## Putative alpha-1,2-mannosidase (BT_2629) in Bacteroides thetaiotaomicron

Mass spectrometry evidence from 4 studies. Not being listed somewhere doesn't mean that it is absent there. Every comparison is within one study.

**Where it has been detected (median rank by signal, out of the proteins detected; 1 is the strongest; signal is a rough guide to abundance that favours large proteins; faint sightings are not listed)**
cultured cells; no. 910 of 2000 (3 studies, 630 to 1100)
cultured cells (Bacteroides thetaiotaomicron with Agathobacter rectalis); no. 1100 of 2000 (1 study)

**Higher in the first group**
whole cells of Bacteroides thetaiotaomicron VPI-5482 | rokA (glucokinase) deletion vs wild type | 2.8-fold (n=5)
whole cells of Bacteroides thetaiotaomicron VPI-5482 | rokA deletion in ppGpp0 background vs ppGpp0 alone | 3.1-fold (n=6)

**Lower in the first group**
Bacteroides thetaiotaomicron VPI-5482 cultures in minimal medium | egg-white protein vs yeast protein as sole carbon source | 23-fold (n=4)
whole cells of Bacteroides thetaiotaomicron VPI-5482 | BT1221 (G6PDH) deletion vs wild type | 2.5-fold (n=6)